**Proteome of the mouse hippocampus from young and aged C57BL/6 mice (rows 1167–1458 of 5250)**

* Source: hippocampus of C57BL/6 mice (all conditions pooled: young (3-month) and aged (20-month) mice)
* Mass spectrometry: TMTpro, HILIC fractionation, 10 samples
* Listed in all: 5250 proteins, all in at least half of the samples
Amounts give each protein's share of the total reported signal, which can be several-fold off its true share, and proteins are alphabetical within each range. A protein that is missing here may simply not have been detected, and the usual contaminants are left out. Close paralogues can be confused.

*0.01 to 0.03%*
* Abce1 ATP-binding cassette sub-family E member 1
* Abl2 Tyrosine-protein kinase ABL2
* Ablim2 Actin-binding LIM protein 2
* Acad8 Isobutyryl-CoA dehydrogenase, mitochondrial
* Acadsb Short/branched chain specific acyl-CoA dehydrogenase, mitochondrial
* Acap2 Arf-GAP with coiled-coil, ANK repeat and PH domain-containing protein 2
* Ace Angiotensin-converting enzyme
* Acot1 Acyl-coenzyme A thioesterase 1
* Acot9/Acot10 Acyl-coenzyme A thioesterase 9, mitochondrial
* Acyp2 Acylphosphatase-2
* Adgrb1 Adhesion G protein-coupled receptor B1
* Adk Adenosine kinase
* Agk Acylglycerol kinase, mitochondrial
* Ahsa1 Activator of 90 kDa heat shock protein ATPase homolog 1
* Aimp1 Aminoacyl tRNA synthase complex-interacting multifunctional protein 1
* Aldh3a2 Aldehyde dehydrogenase family 3 member A2
* Alyref/Alyref2 THO complex subunit 4
* Ank1 Ankyrin-1
* Appl1 DCC-interacting protein 13-alpha
* Arfgef2 Brefeldin A-inhibited guanine nucleotide-exchange protein 2
* Arfip2 Arfaptin-2
* Arhgap1 Rho GTPase-activating protein 1
* Arhgap12 Rho GTPase-activating protein 12
* Arhgap21 Rho GTPase-activating protein 21
* Arhgap32 Rho GTPase-activating protein 32
* Arhgap44 Rho GTPase-activating protein 44
* Arhgap5 Rho GTPase-activating protein 5
* Arl8b ADP-ribosylation factor-like protein 8B
* Asap2 ArfGAP with SH3 domain, ankyrin repeat and PH domain 2
* Asl Argininosuccinate lyase
* Atg2b Autophagy-related protein 2 homolog B
* Atp6v1d V-type proton ATPase subunit D
* Begain Brain-enriched guanylate kinase-associated protein
* Bltp3b Bridge-like lipid transfer protein family member 3B
* Blvra Biliverdin reductase A
* Braf Serine/threonine-protein kinase B-raf
* Btbd8 BTB/POZ domain-containing protein 8
* C2cd2l Phospholipid transfer protein C2CD2L
* Ca4 Carbonic anhydrase 4
* Cacna1b Voltage-dependent N-type calcium channel subunit alpha-1B
* Cacna2d2 Voltage-dependent calcium channel subunit alpha-2/delta-2
* Calb2 Calretinin
* Calcoco1 Calcium-binding and coiled-coil domain-containing protein 1
* Calu Calumenin
* Camk2g calcium/calmodulin-dependent protein kinase
* Camsap3 Calmodulin-regulated spectrin-associated protein 3
* Caprin1 Caprin-1
* Cat Catalase
* Cbx3 Chromobox protein homolog 3
* Ccar1 Cell division cycle and apoptosis regulator protein 1
* Cdc42 Cell division control protein 42 homolog
* Cdk14 Cyclin-dependent kinase 14
* Cdv3 Protein CDV3
* Celf2 CUGBP Elav-like family member 2
* Cenpv Centromere protein V
* Chordc1 Cysteine and histidine-rich domain-containing protein 1
* Cit Citron Rho-interacting kinase
* Clic4 Chloride intracellular channel protein 4
* Cmpk1 UMP-CMP kinase
* Cndp2 Cytosolic non-specific dipeptidase
* Cntn2 Contactin-2
* Cntnap2 Contactin-associated protein-like 2
* Cotl1 Coactosin-like protein
* Cox5b Cytochrome c oxidase subunit 5B, mitochondrial
* Cox6c Cytochrome c oxidase subunit 6C
* Crip2 Cysteine-rich protein 2
* Cse1l Exportin-2
* Cul1 Cullin-1
* Cyb5r3 NADH-cytochrome b5 reductase 3
* Cyld Ubiquitin carboxyl-terminal hydrolase CYLD
* Cyrib CYFIP-related Rac1 interactor B
* D430041D05Rik RIKEN cDNA D430041D05 gene
* Ddost Dolichyl-diphosphooligosaccharide--protein glycosyltransferase 48 kDa subunit
* Ddx17 Probable ATP-dependent RNA helicase DDX17
* Ddx39b Spliceosome RNA helicase Ddx39b
* Ddx46 Probable ATP-dependent RNA helicase DDX46
* Ddx6 Probable ATP-dependent RNA helicase DDX6
* Denr Density-regulated protein
* Dhx15 ATP-dependent RNA helicase DHX15
* Diaph1 Protein diaphanous homolog 1
* Diaph2 Protein diaphanous homolog 2
* Dip2c Disco interacting protein 2 homolog C
* Dlgap2 Disks large-associated protein 2
* Dlgap4 Disks large-associated protein 4
* Dnaja4 DnaJ homolog subfamily A member 4
* Dnajb11 DnaJ homolog subfamily B member 11
* Dock3 Dedicator of cytokinesis protein 3
* Dock7 Dedicator of cytokinesis protein 7
* Dtna Dystrobrevin alpha
* Dusp3 Dual specificity protein phosphatase 3
* Ecpas Proteasome adapter and scaffold protein ECM29
* Eef1b Elongation factor 1-beta
* Efhd2 EF-hand domain-containing protein D2
* Eftud2 116 kDa U5 small nuclear ribonucleoprotein component
* Eif2s3x Eukaryotic translation initiation factor 2 subunit 3, X-linked
* Eif4a1 Eukaryotic initiation factor 4A-I
* Eif4g2 Eukaryotic translation initiation factor 4 gamma 2
* Eif5 Eukaryotic translation initiation factor 5
* Elob Elongin-B
* Elp1 Elongator complex protein 1
* Etfa Electron transfer flavoprotein subunit alpha, mitochondrial
* Exoc1 Exocyst complex component 1
* Exoc7 Exocyst complex component 7
* Fabp5 Fatty acid-binding protein 5
* Farsb Phenylalanine--tRNA ligase beta subunit
* Fbxo2 F-box only protein 2
* Fnbp1 Formin-binding protein 1
* Fry Protein furry homolog
* Fsd1 Fibronectin type III and SPRY domain-containing protein 1
* Ftl1 Ferritin light chain 1
* Fubp1 Far upstream element-binding protein 1
* Fus RNA-binding protein FUS
* Gaa Lysosomal alpha-glucosidase
* Gabbr1 Gamma-aminobutyric acid type B receptor subunit 1
* Gclc Glutamate--cysteine ligase catalytic subunit
* Gdap1 Ganglioside-induced differentiation-associated protein 1
* Gdpd1 Lysophospholipase D GDPD1
* Get3 ATPase GET3
* Gfm1 Elongation factor G, mitochondrial
* Gja1 Gap junction alpha-1 protein
* Gldc Glycine dehydrogenase (decarboxylating), mitochondrial
* Glo1 Lactoylglutathione lyase
* Gmpr GMP reductase 1
* Gnas Guanine nucleotide-binding protein G(s) subunit alpha isoforms short
* Gnl1 Guanine nucleotide-binding protein-like 1
* Gucy1b1 Guanylate cyclase soluble subunit beta-1
* H1-3 Histone H1.3
* H1-5 Histone H1.5
* Hacd3 Very-long-chain (3R)-3-hydroxyacyl-CoA dehydratase 3
* Hadh Hydroxyacyl-coenzyme A dehydrogenase, mitochondrial
* Hcn1 Potassium/sodium hyperpolarization-activated cyclic nucleotide-gated channel 1
* Hibch 3-hydroxyisobutyryl-CoA hydrolase, mitochondrial
* Hint1 Adenosine 5'-monophosphoramidase HINT1
* Hnrnpll Heterogeneous nuclear ribonucleoprotein L-like
* Hnrnpul1 Heterogeneous nuclear ribonucleoprotein U-like protein 1
* Homer1 Homer protein homolog 1
* Hprt1 Hypoxanthine-guanine phosphoribosyltransferase
* Hsd17b10 3-hydroxyacyl-CoA dehydrogenase type-2
* Htatsf1 17S U2 SnRNP complex component HTATSF1
* Impdh2 Inosine-5'-monophosphate dehydrogenase 2
* Inf2 Inverted formin-2
* Inpp1 Inositol polyphosphate 1-phosphatase
* Itpka Inositol-trisphosphate 3-kinase A
* Itsn2 Intersectin-2
* Kcnq2 Potassium voltage-gated channel subfamily KQT member 2
* Kctd16 BTB/POZ domain-containing protein KCTD16
* Khdrbs3 KH domain-containing, RNA-binding, signal transduction-associated protein 3
* Kiaa1671 Uncharacterized protein KIAA1671
* Kif3a Kinesin-like protein KIF3A
* Kif3b Kinesin-like protein KIF3B
* Krt18 Keratin, type I cytoskeletal 18
* Lama2 Laminin subunit alpha-2
* Limch1 LIM and calponin homology domains-containing protein 1
* Lrrc57 Leucine-rich repeat-containing protein 57
* Mag Myelin-associated glycoprotein
* Map2k6 Dual specificity mitogen-activated protein kinase kinase 6
* Map7 Ensconsin
* Micu3 Calcium uptake protein 3, mitochondrial
* Mon2 Protein MON2 homolog
* Mta2 Metastasis-associated protein MTA2
* Mtch2 Mitochondrial carrier homolog 2
* Mtpn Myotrophin
* Mycbp2 E3 ubiquitin-protein ligase MYCBP2
* Nadk2 NAD kinase 2, mitochondrial
* Nav1 Neuron navigator 1
* Naxd ATP-dependent (S)-NAD(P)H-hydrate dehydratase
* Nceh1 Neutral cholesterol ester hydrolase 1
* Ncs1 Neuronal calcium sensor 1
* Ndufa12 NADH dehydrogenase [ubiquinone] 1 alpha subcomplex subunit 12
* Nedd4 E3 ubiquitin-protein ligase NEDD4
* Negr1 Neuronal growth regulator 1
* Neo1 Neogenin
* Nhsl2 NHS-like protein 2
* Nlgn2 Neuroligin-2
* Nop56 Nucleolar protein 56
* Nova2 RNA-binding protein Nova-2
* Nras GTPase NRas
* Nrp2 Neuropilin-2
* Nudcd3 NudC domain-containing protein 3
* Ocrl Inositol polyphosphate 5-phosphatase OCRL
* Oplah 5-oxoprolinase
* Pabpc4 Polyadenylate-binding protein
* Pam Peptidyl-glycine alpha-amidating monooxygenase
* Parp1 Poly [ADP-ribose] polymerase 1
* Pcyt2 Ethanolamine-phosphate cytidylyltransferase
* Pde4d 3',5'-cyclic-AMP phosphodiesterase 4D
* Pdpk1 3-phosphoinositide-dependent protein kinase 1
* Pfas Phosphoribosylformylglycinamidine synthase
* Pip4k2a Phosphatidylinositol 5-phosphate 4-kinase type-2 alpha
* Plcg1 1-phosphatidylinositol 4,5-bisphosphate phosphodiesterase gamma-1
* Pnn Pinin
* Pnpt1 Polyribonucleotide nucleotidyltransferase 1, mitochondrial
* Ppp1ca Serine/threonine-protein phosphatase PP1-alpha catalytic subunit
* Ppp1r13b Apoptosis-stimulating of p53 protein 1
* Ppp1r21 Protein phosphatase 1 regulatory subunit 21
* Ppp2cb Serine/threonine-protein phosphatase 2A catalytic subunit beta isoform
* Ppp2r5d Serine/threonine-protein phosphatase 2A 56 kDa regulatory subunit
* Ppp6r3 Serine/threonine-protein phosphatase 6 regulatory subunit 3
* Prkar2b cAMP-dependent protein kinase type II-beta regulatory subunit
* Prkcd Protein kinase C delta type
* Prrc2a Protein PRRC2A
* Psma3 Proteasome subunit alpha type-3
* Psma4 Proteasome subunit alpha type-4
* Psmb4 Proteasome subunit beta type-4
* Psmb7 Proteasome subunit beta type-7
* Psmc1 26S proteasome regulatory subunit 4
* Psmd4 26S proteasome non-ATPase regulatory subunit 4
* Psmd8 26S proteasome non-ATPase regulatory subunit 8
* Pspc1 Paraspeckle component 1
* Q8C3W1 Uncharacterized protein C1orf198 homolog
* Rab18 Ras-related protein Rab-18
* Rab3d Ras-related protein Rab-3D
* Rab5c Ras-related protein Rab-5C
* Rabggta Geranylgeranyl transferase type-2 subunit alpha
* Rack1 Small ribosomal subunit protein RACK1
* Rad23a UV excision repair protein RAD23 homolog A
* Rae1 mRNA export factor
* Rasa1 Ras GTPase-activating protein 1
* Rgs14 Regulator of G-protein signaling 14
* Rhog Rho-related GTP-binding protein RhoG
* Rmdn3 Regulator of microtubule dynamics protein 3
* Rnf214 RING finger protein 214
* Rnh1 Ribonuclease inhibitor
* Rpl15 Large ribosomal subunit protein eL15
* Rpl17 Large ribosomal subunit protein uL22
* Rps11 Small ribosomal subunit protein uS17
* Rps16 Small ribosomal subunit protein uS9
* Rps6 Small ribosomal subunit protein eS6
* Rptor Regulatory-associated protein of mTOR
* Rras2 Ras-related protein R-Ras2
* Rwdd1 RWD domain-containing protein 1
* Scrn1 Secernin-1
* Sec24c SEC24 homolog C, COPII coat complex component
* Serpinb6 Serpin B6
* Sh3kbp1 SH3 domain-containing kinase-binding protein 1
* Sik3 Serine/threonine-protein kinase SIK3
* Slc25a25 Mitochondrial adenyl nucleotide antiporter SLC25A25
* Slc25a3 Solute carrier family 25 member 3
* Slc32a1 Vesicular inhibitory amino acid transporter
* Slc6a1 Sodium- and chloride-dependent GABA transporter 1
* Slmap Sarcolemmal membrane-associated protein
* Smap1 Stromal membrane-associated protein 1
* Smap2 Stromal membrane-associated protein 2
* Smarca5 SWI/SNF-related matrix-associated actin-dependent regulator of chromatin subfamily A member 5
* Smpd3 Sphingomyelin phosphodiesterase 3
* Snta1 Alpha-1-syntrophin
* Snx27 Sorting nexin-27
* Snx4 Sorting nexin-4
* Son Protein SON
* Sord Sorbitol dehydrogenase
* Sort1 Sortilin
* Sos1 Son of sevenless homolog 1
* Spart Spartin
* Src Proto-oncogene tyrosine-protein kinase Src
* Srpk2 SRSF protein kinase 2
* Srr Serine racemase
* Srsf7 Serine/arginine-rich splicing factor 7
* Stxbp5 Syntaxin-binding protein 5
* Syn3 Synapsin-3
* Synrg Synergin gamma
* Tanc1 Protein TANC1
* Tardbp TAR DNA-binding protein 43
* Tcea1 Transcription elongation factor A protein 1
* Tdrkh Tudor and KH domain-containing protein
* Tfam Transcription factor A, mitochondrial
* Timm44 Mitochondrial import inner membrane translocase subunit TIM44
* Tiprl TIP41-like protein
* Tmem132b Transmembrane protein 132B
* Tnc Tenascin
* Tp53bp1 TP53-binding protein 1
* Tpd52l2 Tumor protein D54
* Tra2b Transformer-2 protein homolog beta
* Trappc8 Trafficking protein particle complex 8
* Trappc9 Trafficking protein particle complex subunit 9
* Trim9 E3 ubiquitin-protein ligase TRIM9
* Trnt1 CCA tRNA nucleotidyltransferase 1, mitochondrial
* Twf1 Twinfilin-1
* Ube2m NEDD8-conjugating enzyme Ubc12
* Ube2n Ubiquitin-conjugating enzyme E2 N
* Ubqln1 Ubiquilin-1
* Ubtf Nucleolar transcription factor 1
* Ufd1 Ubiquitin recognition factor in ER-associated degradation protein 1
* Vapb Vesicle-associated membrane protein-associated protein B
* Vps11 Vacuolar protein sorting-associated protein 11 homolog
* Vps26a Vacuolar protein sorting-associated protein 26A
* Vps29 Vacuolar protein sorting-associated protein 29
* Vps45 Vacuolar protein sorting-associated protein 45
* Vps51 Vacuolar protein sorting-associated protein 51 homolog
* Vps52 Vacuolar protein sorting-associated protein 52 homolog
* Vwa8 von Willebrand factor A domain-containing protein 8
* Wdr37 WD repeat-containing protein 37
* Znf638 Zinc finger protein 638